# POFUT2 – GDP-fucose protein O-fucosyltransferase 2, Equus caballus

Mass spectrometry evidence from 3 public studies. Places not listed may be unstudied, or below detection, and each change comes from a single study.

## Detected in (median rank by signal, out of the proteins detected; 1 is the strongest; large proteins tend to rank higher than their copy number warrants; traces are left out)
right atrium: no. 1600 of 3000 (1 study)
left ventricle: no. 1600 of 2700 (1 study)
left atrium: no. 1700 of 3100 (1 study)
myofibroblasts: no. 1900 of 3200 (1 study)
common digital extensor tendon: no. 2700 of 3800 (1 study)